l(2)k09913 (LD15586p) in Drosophila melanogaster [Q7K274]

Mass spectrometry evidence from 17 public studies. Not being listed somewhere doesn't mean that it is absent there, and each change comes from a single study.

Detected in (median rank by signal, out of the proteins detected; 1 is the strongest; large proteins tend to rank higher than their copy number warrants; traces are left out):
- head; #640 of 5300 (3 studies, 630 to 1400)
- flight muscle; #710 of 2200 (1 study)
- whole body; #1200 of 4900 (2 studies, 1000 to 1400)
- midgut; #820 of 1900 (2 studies, 700 to 940)
- testis; #1600 of 5700 (1 study)
- S2R+ cells; #1500 of 4200 (1 study)
- prepupa; #2000 of 6900 (1 study)

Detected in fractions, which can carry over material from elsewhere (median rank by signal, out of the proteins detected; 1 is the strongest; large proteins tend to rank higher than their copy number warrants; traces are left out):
- S2 cells, lipid droplets; #440 of 4100 (1 study)
- embryo, nucleus; #640 of 3600 (1 study)

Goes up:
- POLγ exonuclease-deficient mtDNA mutator vs tamas wild-type control, in fat body of third instar Drosophila melanogaster larvae: 2.3× (n=4)
- P. entomophila infection (6 h) vs uninfected, in dissected guts of adult male Drosophila melanogaster: 1.9× (n=5)
- P. entomophila infection (16 h) vs uninfected, in dissected guts of adult male Drosophila melanogaster: 1.5× (n=5)
- P. entomophila infection (16 h) vs uninfected, in dissected guts of adult female Drosophila melanogaster: 2.2× (n=5)
- lgl mutant vs wild type, at 18 h, in heads of adult Drosophila melanogaster: 2.1× (n=3)

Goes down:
- salm knockdown vs wild type, in indirect flight muscles of adult Drosophila melanogaster: 1.6× (n=2)
- 0 h RPF vs -4 h RPF, in midguts of w1118 Drosophila melanogaster animals: 1.6× (n=4)

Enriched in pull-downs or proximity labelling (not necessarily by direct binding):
- UV crosslinked vs non-crosslinked, in oligo-dT polyA+ RNA pull-downs from Drosophila S2 cells: 7.8× (n=3)

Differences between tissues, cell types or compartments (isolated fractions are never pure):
- jump muscle vs flight muscle, in Drosophila melanogaster: 2.1× lower (n=2)